**CHI3L1 (Chitinase-3-like protein 1) in Homo sapiens**

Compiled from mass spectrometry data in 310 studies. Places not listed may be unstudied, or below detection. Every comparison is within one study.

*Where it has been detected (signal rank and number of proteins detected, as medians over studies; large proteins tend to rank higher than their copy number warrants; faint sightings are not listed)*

blood neutrophils	no. 150 of 3500 (10 studies, middle half 120 to 190)
aqueous humor	no. 70 of 700 (7 studies, 51 to 120)
neutrophils	no. 210 of 3100 (4 studies, 160 to 250)
3D bone model	no. 220 of 3300 (1 study)
cerebrospinal fluid	no. 110 of 680 (32 studies, middle half 80 to 170)
vitreous humor	no. 120 of 600 (4 studies, 120 to 130)
THP-1 cells (Homo sapiens with Mycobacterium marinum)	no. 320 of 3100 (1 study)
articular chondrocytes	no. 370 of 4000 (2 studies, 140 to 600)
sputum	no. 200 of 960 (3 studies, 89 to 420)
surgical drain fluid	no. 260 of 1700 (1 study)
stratum corneum	no. 280 of 1800 (2 studies, 37 to 520)
vertebra bone marrow	no. 480 of 5400 (1 study)
gingival crevicular fluid	no. 210 of 880 (1 study)
uterine fluid	no. 360 of 2400 (1 study)
amniotic fluid	no. 320 of 1700 (2 studies, 240 to 400)
monocyte-derived macrophages	no. 560 of 4300 (9 studies, middle half 450 to 1000)
cerebrospinal fluid (Homo sapiens with Streptococcus pneumoniae)	no. 110 of 160 (1 study)
drain fluid	no. 340 of 1500 (1 study)
glioblastoma	no. 580 of 4300 (6 studies, 190 to 5000)
gingival crevicular fluid (Homo sapiens with microbial community)	no. 450 of 2500 (1 study)
microglia	no. 790 of 7200 (1 study)
pelvis bone marrow	no. 690 of 5500 (1 study)
NP/inner annulus fibrosus	no. 300 of 990 (1 study)
low-density neutrophils	no. 550 of 3200 (1 study)
THP-1 macrophages	no. 560 of 3200 (11 studies, middle half 390 to 640)
kidney perfusate	no. 180 of 310 (1 study)
pelvis	no. 740 of 5400 (1 study)
MV4-11 cells	no. 800 of 6300 (6 studies, 210 to 5200)
3D intestinal model	no. 330 of 1100 (1 study)
wound fluid	no. 280 of 750 (1 study)
sonicate fluid	no. 480 of 1900 (2 studies, 450 to 500)
3D intestinal model (Homo sapiens with Entamoeba histolytica)	no. 390 of 1200 (1 study)
feces (microbial community with Homo sapiens)	no. 440 of 1600 (1 study)
leukocytes	no. 340 of 880 (1 study)
inner annulus fibrosus	no. 360 of 970 (1 study)
vertebra	no. 900 of 5700 (1 study)
DKFZ-BT66 cells	no. 910 of 5700 (1 study)
breast milk	no. 260 of 460 (1 study)
kidney stone	no. 240 of 400 (1 study)
blood serum	no. 380 of 890 (2 studies, 280 to 480)
bronchoalveolar lavage fluid	no. 540 of 1800 (5 studies, 360 to 2600)
THP-1 cells	no. 840 of 4400 (19 studies, middle half 380 to 950)
U-87 MG cells	no. 720 of 3000 (3 studies, 100 to 4300)
sweat	no. 440 of 920 (2 studies, 430 to 440)
skull bone marrow	no. 1000 of 4300 (1 study)
skull	no. 990 of 4200 (2 studies, 800 to 1200)
articular cartilage	no. 380 of 630 (3 studies, 200 to 740)
synovial fibroblasts	no. 1200 of 6000 (1 study)
outer annulus fibrosus	no. 610 of 1500 (1 study)
vertebral bone marrow	no. 450 of 760 (1 study)
nucleus pulposus	no. 470 of 830 (1 study)
SNU-387 cells	no. 1300 of 6300 (2 studies, 1200 to 1400)
saliva	no. 520 of 790 (5 studies, 330 to 670)
thrombus	no. 780 of 1800 (2 studies, 450 to 1100)
iPSC-derived macrophages	no. 1100 of 3400 (2 studies, 880 to 1400)
bile	no. 910 of 2000 (2 studies, 870 to 950)
PL-21 cells	no. 1500 of 5700 (1 study)
cartilage chondrocytes	no. 1100 of 3100 (1 study)
THP-1 macrophages (Homo sapiens with Vaccinia virus)	no. 1700 of 7200 (1 study)
pleura	no. 1500 of 5500 (1 study)
BT-549 cells	no. 1800 of 7000 (1 study)
peripheral blood AML blasts	no. 1600 of 5500 (1 study)
high-grade glioma	no. 1300 of 3500 (2 studies, 1100 to 1500)
SKM-1 cells	no. 1800 of 6000 (1 study)
glioblastoma tumor	no. 1300 of 3100 (1 study)
AML cells	no. 1900 of 6200 (2 studies, 1500 to 2300)
meninges	no. 1400 of 3100 (1 study)
carotid atherosclerotic plaque	no. 1700 of 4400 (1 study)
SIG-M5 cells	no. 2000 of 5800 (1 study)
thyroid	no. 1200 of 1900 (1 study)
myospheres	no. 1300 of 2500 (1 study)
tear fluid	no. 1500 of 3000 (5 studies, 1000 to 2100)
kidney cortex	no. 2300 of 6200 (1 study)
urine	no. 1500 of 2200 (2 studies, 1300 to 1600)
epithelium overlying fibroblastic foci	no. 1600 of 2500 (1 study)
midbrain organoids	no. 2500 of 6300 (1 study)
brainstem	no. 2000 of 4000 (1 study)
OCI cells	no. 1800 of 2900 (1 study)
THP-1 cells (Homo sapiens with Semliki Forest virus)	no. 2300 of 4900 (1 study)
skin	no. 1900 of 3100 (6 studies, 78 to 3600)
circulating osteoprogenitor cells	no. 1900 of 2900 (1 study)
MOLM-13 cells	no. 3100 of 7600 (2 studies, 2400 to 3700)
aortic valve	no. 2200 of 3800 (1 study)
substantia nigra	no. 2600 of 5200 (1 study)
frontal cortex	no. 2700 of 5500 (2 studies, 2400 to 2900)
mitral valve	no. 2000 of 3000 (1 study)
white matter	no. 2600 of 5200 (2 studies, 2400 to 2800)
peripheral blood leukemia cells	no. 2800 of 5600 (2 studies, 2400 to 3200)
melanoma	no. 2900 of 6100 (2 studies, 2400 to 3500)
U-937 cells	no. 2400 of 4000 (2 studies, 1900 to 2900)
liver	no. 2800 of 5400 (4 studies, 560 to 3600)
thyroid gland	no. 2500 of 4100 (2 studies, 2200 to 2700)
ovarian tumor	no. 3300 of 7300 (3 studies, 2100 to 3800)
breast	no. 3200 of 6600 (2 studies, 2900 to 3400)
liver metastasis	no. 3400 of 7000 (1 study)
RPMI 8226 cells	no. 3000 of 4900 (1 study)
cerebral cortex	no. 3400 of 6100 (2 studies, 2600 to 4200)
lung	no. 4100 of 8800 (3 studies, 1400 to 5100)
AGS cells	no. 3200 of 5300 (3 studies, 1400 to 4500)
myocardium	no. 3400 of 6000 (1 study)
lung tumor	no. 3600 of 6600 (3 studies, 2200 to 4000)
H441 cells	no. 3900 of 7700 (2 studies, 3100 to 4700)
PLB-985 cells	no. 3400 of 5900 (1 study)
ovarian carcinoma	no. 2900 of 4400 (1 study)
DKFZ-BT40 cells	no. 3400 of 5600 (1 study)
metastatic pancreatic ductal adenocarcinoma tumor	no. 3800 of 7000 (1 study)
colorectal tumor	no. 4300 of 8000 (2 studies, 2800 to 5800)
perirhinal cortex	no. 3400 of 4900 (1 study)
head and neck squamous cell carcinoma tumor	no. 4700 of 9200 (1 study)
synovial membrane	no. 4100 of 7000 (1 study)
MM1 cells	no. 3800 of 5900 (1 study)
transplanted colon organoids	no. 4200 of 6700 (1 study)
OCI-AML3 cells	no. 4100 of 6000 (1 study)
pancreatic tumor	no. 4800 of 8200 (2 studies, 4800 to 4900)
hippocampal graft (Homo sapiens with Mus musculus)	no. 4900 of 7600 (1 study)
prefrontal cortex	no. 5600 of 8500 (1 study)

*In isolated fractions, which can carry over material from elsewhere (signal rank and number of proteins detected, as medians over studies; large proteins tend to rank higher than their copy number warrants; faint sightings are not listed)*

3D bone model, culture medium	no. 13 of 2300 (1 study)
articular cartilage explants, culture medium	no. 8 of 460 (1 study)
amniotic mesenchymal stem cells, culture medium	no. 13 of 970 (1 study)
bone marrow mesenchymal stromal cells, culture medium	no. 27 of 1900 (1 study)
U937-derived macrophages, culture medium	no. 10 of 180 (1 study)
THP-1 macrophages, culture medium	no. 32 of 1200 (3 studies, 22 to 210)
osteochondral explant culture medium, culture medium	no. 22 of 450 (1 study)
iPSC-derived cardiomyocytes, culture medium	no. 46 of 1500 (1 study)
cerebrospinal fluid, bead-enriched fraction	no. 35 of 880 (1 study)
adipose-derived mesenchymal stromal cells, culture medium	no. 44 of 870 (4 studies, 16 to 120)
THP-1 cells, culture medium	no. 66 of 2000 (1 study)
HepaRG cells, culture medium	no. 24 of 260 (1 study)
adipose-derived stem cells, culture medium	no. 47 of 700 (1 study)
mesenchymal stem cells, culture medium	no. 71 of 950 (1 study)
cerebrospinal fluid, depleted of abundant proteins	no. 71 of 750 (3 studies, 39 to 80)
adipocytes, culture medium	no. 110 of 1600 (1 study)
aqueous humor, depleted of abundant proteins	no. 66 of 530 (1 study)
neutrophils, neutrophil extracellular traps	no. 75 of 640 (1 study)
adipose-derived mesenchymal stem cells, culture medium	no. 55 of 270 (1 study)
vitreous humor, depleted of abundant proteins	no. 49 of 210 (1 study)
endometrial stromal cells, culture medium	no. 88 of 620 (1 study)
SW480 cells, culture medium	no. 220 of 3700 (2 studies, 55 to 380)
keratinocytes, culture medium	no. 130 of 1200 (1 study)
monocyte-derived macrophages, culture medium	no. 120 of 930 (1 study)
cancer-associated fibroblasts, culture medium	no. 98 of 440 (1 study)
ASC52telo cells, extracellular vesicles	no. 290 of 3700 (1 study)
cancer-associated myofibroblasts, culture medium	no. 180 of 1000 (1 study)
stem cells from human exfoliated deciduous teeth, culture medium	no. 320 of 2100 (1 study)
PLB-985 cells, extracellular vesicles (Homo sapiens with Aspergillus fumigatus)	no. 300 of 1500 (1 study)
dental pulp stem cells, culture medium	no. 370 of 2300 (1 study)
cerebrospinal fluid, extracellular vesicles	no. 280 of 1300 (1 study)
bronchoalveolar lavage fluid, depleted of abundant proteins	no. 280 of 1200 (2 studies, 83 to 480)
H2228 cells, culture medium	no. 300 of 1300 (1 study)
THP-1 macrophages, lipid droplets	no. 400 of 1600 (1 study)
H1975 cells, culture medium	no. 350 of 1200 (1 study)
Caco-2 cells, culture medium	no. 510 of 2200 (1 study)
PLB-985 cells, extracellular vesicles	no. 430 of 1500 (1 study)
SW480 cells, extracellular vesicles	no. 580 of 2000 (1 study)
iPSC-derived astrocytes, culture medium	no. 870 of 3100 (1 study)
angular gyrus, sarkosyl-insoluble fraction	no. 1000 of 4000 (1 study)
colorectal cancer organoids, culture medium	no. 1000 of 3700 (1 study)
LS1034 cells, culture medium	no. 1400 of 5700 (1 study)

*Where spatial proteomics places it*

nucleus (UniProt gives secreted and extracellular space)	NCI-H1975 cells, NCI-H2009 cells
endoplasmic reticulum	THP-1 cells

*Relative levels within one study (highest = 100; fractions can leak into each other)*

HCC1569 cells 100, BT-549 cells 13, HCC1954 cells 8, HCC1937 cells 8, down to MCF7 cells 7
THP-1 cells 100, PL-21 cells 46, SKM-1 cells 36, SIG-M5 cells 26, down to OCI-AML2 cells 1
GIN31 cells membranes 100

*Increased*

7 days storage vs immediate processing, citrate tube, in large extracellular vesicles isolated from blood plasma of healthy adults: quantified only in Citrate 7 d (n=3)
first postoperative day vs before surgery, in serum of patients undergoing elective major surgery: 11x (n=20)
IFN-gamma vs untreated, in concentrated conditioned medium of human bone marrow-derived multipotent stromal cells cultured in serum-free medium: 2.2x (n=4)
c9+FTLD-TDP vs healthy control, in brain tissue from human donors: 2.7x (n=10)
SARS-CoV-2 infection (24 h) vs mock, in human Calu-3 cells: 1.4x (n=3)
amyotrophic lateral sclerosis vs healthy controls, first visit, in immunodepleted cerebrospinal fluid from adults: 1.6x (n=19)
1% O2 for 24 h then 24 h normoxia vs healthy normoxia, in choroid plexus organoids grown from a human stem cell line: 3.9x (n=9)
microsatellite stable colorectal cancer vs healthy colon, in newly synthesized secreted proteins in culture medium of patient-derived colon organoids: 44x (n=3)
wild-type anastellin (30 µM, 24 h) vs untreated, in conditioned basal media from primary human coronary artery smooth muscle cells: 1.8x (n=3)
L37AY40A mutant anastellin (30 µM, 24 h) vs untreated, in conditioned basal media from primary human coronary artery smooth muscle cells: 1.6x (n=3)
differentiated glioma cells vs glioma stem-like cells, in conditioned medium of patient-derived human glioblastoma cell lines MGG4, MGG6 and MGG8: 54x (n=3)
testosterone, follistatin and myokine cocktail combined vs untreated, in human embryonic stem cell-derived skeletal muscle myotubes (GENEA016 line) differentiated in culture: 2x (n=3)
sodium butyrate (0.5 mM, 5 days) vs undifferentiated, in human HL-60 clone 15 cells: 1.6x (n=4)
LPS (24 h) vs unstimulated, in human iPSC-derived macrophages (KOLF2 line) differentiated in culture: 4.6x (n=3)
1000 nM PTN vs untreated, in human iPSC-derived microglia-like cells: 1.9x (n=4)
hepatocellular carcinoma tumor vs adjacent non-tumor tissue, in liver tissue from patients with hepatocellular carcinoma: 3.4x (n=124)
0.5 µM azacytidine vs untreated, in human MOLM-13 acute myeloid leukemia cells: 3.2x (n=4)
extracellular ORF8 (48 h) vs mock, in human monocyte-derived M1 macrophages (M-CSF differentiated, then LPS and IFN-γ for 2 days): 2.3x (n=3)
CAF-induced MDSC vs immature dendritic cells, in monocyte-derived myeloid cells from healthy human blood donors: quantified only in CAF-induced MDSC (n=3)
TGFb1 (20 ng/ml, 5 h) vs untreated, both with control siRNA, in conditioned medium of immortalized Duchenne muscular dystrophy human myotubes: 2.1x (n=3)
TGFb1 (20 ng/ml, 5 h) vs untreated, both with SETDB1 knockdown, in conditioned medium of immortalized Duchenne muscular dystrophy human myotubes: 2.4x (n=3)
CHI3L1 overexpression vs empty vector, in patient-derived glioblastoma cell lines grown as neurospheres: quantified only in CHI3L1 overexpression (n=5)
skin incision vs contralateral non-incised skin, in skin biopsies of human volunteers: 1.9x (n=21)
2 days after wounding vs 1 day after wounding, in full-thickness skin biopsies from leg wounds of healthy older adults: 2x (n=14)
7 days after wounding vs 1 day after wounding, in full-thickness skin biopsies from leg wounds of healthy older adults: 1.4x (n=14)
abrocitinib 4 weeks vs before treatment, lesional skin, in skin tape strips from adults with moderate-to-severe atopic dermatitis, abrocitinib arm: 2.7x (n=11)
PMA (24 h) vs untreated, in CAPN2 knockout cells, in human CAPN2-knockout THP-1 cells: 1.6x (n=4)
M1 polarisation (IFN-γ and LPS) vs unpolarised M0, in serum-free conditioned medium from PMA-differentiated human THP-1 macrophages: 5.4x (n=3)
PMA-differentiated M0 macrophages vs undifferentiated THP-1 monocytes, in PMA-differentiated human THP-1 macrophages vs human THP-1 cells: 3.3x (n=3)
CKD stage 5 vs healthy controls, in urine of adult people: 18x (n=6)
CKD stage 5 vs CKD stage 1, in urine of adult people: 22x (n=9)

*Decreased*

chronic granulomatous disease vs healthy, in purified blood neutrophil granulocytes from humans: 1.8x (n=5)
CHIR99021 vs untreated, in concentrated conditioned medium of human bone marrow-derived multipotent stromal cells cultured in serum-free medium: 1.8x (n=4)
CHIR99021 plus IFN-gamma vs IFN-gamma alone, in concentrated conditioned medium of human bone marrow-derived multipotent stromal cells cultured in serum-free medium: 2.5x (n=4)
triple-negative breast tumor vs matched adjacent non-tumor tissue, in surgically resected breast tissue from patients with triple-negative breast cancer: 1.9x (n=9)
non-peripartum cardiomyopathy vs healthy donors, in left ventricular myocardium of adult women: 3.8x (n=4)
5 µM tebufenpyrad (24 h) vs DMSO solvent control, in culture medium of differentiated human HepaRG cells: 3.5x (n=3)
10 µM tebufenpyrad (24 h) vs DMSO solvent control, in culture medium of differentiated human HepaRG cells: 15x (n=3)
10 µM tebufenpyrad vs DMSO solvent control, 4 h, in culture medium of differentiated human HepaRG cells: 9x (n=3)
10 µM tebufenpyrad vs DMSO solvent control, 8 h, in culture medium of differentiated human HepaRG cells: 8.9x (n=3)
10 µM tebufenpyrad vs DMSO solvent control, 24 h, in culture medium of differentiated human HepaRG cells: 10x (n=3)
TGF-β1 (48 h) vs untreated, in culture medium of human kidney PDGFRβ+ mesenchymal cells: 1.3x (n=3)
large cell neuroendocrine carcinoma vs adenocarcinoma, in early-stage non-small cell lung cancer tumours: 1.5x (n=10)
M2a (M-CSF, then IL-4 and IL-13) vs M1 (GM-CSF, then LPS and IFN-γ), in primary human monocyte-derived macrophages differentiated in vitro from blood CD14+ monocytes: 7x (n=4)
M2c (M-CSF, then IL-10) vs M1 (GM-CSF, then LPS and IFN-γ), in primary human monocyte-derived macrophages differentiated in vitro from blood CD14+ monocytes: 5.4x (n=4)
PAR2 agonist AC 264613 (100 µM, 3 h) vs untreated, in neutrophil extracellular traps released by human blood neutrophils: 2.5x (n=3)
crenolanib vs PDGFB, in conditioned medium of human pancreatic stellate cells: 2.2x (n=3)
10 µM TBBPA vs DMSO (4 days), in in vitro differentiated human SGBS adipocytes: 4.9x (n=4)
10 µM TBBPS vs DMSO (4 days), in in vitro differentiated human SGBS adipocytes: 4.4x (n=4)
rosiglitazone vs DMSO (8 days), in in vitro differentiated human SGBS adipocytes: 8.3x (n=3)
10 µM TBBPA vs DMSO (8 days), in in vitro differentiated human SGBS adipocytes: 5.2x (n=4); this study has 3 more such comparisons
periprosthetic joint infection vs non-infectious arthroplasty failure, in sonicate fluid from arthroplasty components removed at revision surgery from people: 1.8x (n=24)
Semliki Forest virus infection vs mock, in human THP-1 cells: 1.9x (n=4)
TNF plus cycloheximide (24 h) vs before treatment, in culture supernatant of human THP-1 cells: 3.4x (n=4)
DYRK1A inhibitor SM13797 (24 h) vs DMSO, in human THP-1 cells: 1.9x (n=3)
MVA infection (4 h) vs mock-infected (4 h), in PMA-differentiated human THP-1 macrophages: 2.2x (n=2)
MVA infection (12 h) vs mock-infected (12 h), in PMA-differentiated human THP-1 macrophages: 2.8x (n=2)
MVA infection with cytosine arabinoside (12 h) vs mock-infected (12 h), in PMA-differentiated human THP-1 macrophages: 2.8x (n=2)

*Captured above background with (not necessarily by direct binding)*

1 µM XO44 probe vs no probe (DMSO only), in XO44 probe pull-downs from human MV4-11 cells: 2.6x (n=2)
3D spheres enriched for cancer stem cells vs adherent 2D culture, in primary high-grade serous ovarian cancer cells derived from patient ascites and cultured ex vivo: 9.1x (n=10)

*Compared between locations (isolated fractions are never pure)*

amniotic mesenchymal stem cell medium vs amniotic epithelial cell medium, in Homo sapiens culture medium: quantified only in hAMSC medium (n=3)
extracellular vesicles vs input CSF, in Homo sapiens cerebrospinal fluid: 4.6x lower (n=2, technical repeats)
dermal stromal cell secretome vs adipose stromal cell secretome, in Homo sapiens culture medium: 57x lower (n=3)
fibroblastic foci vs IPF alveoli, in laser-capture microdissected formalin-fixed lung tissue from humans: 3.6x lower (n=12)
red HAVOC partition vs bulk section, in FFPE IDH-wild-type glioblastoma tissue sections: 2x lower (n=3)
skull vs pelvis, in Homo sapiens: 1.8x lower (n=15)
subacromial bursa vs supraspinatus tendon, in Homo sapiens: 4.2x lower (n=7)
fibroblast-like synoviocytes vs mesenchymal stromal cells, in Homo sapiens: 56x higher (n=5)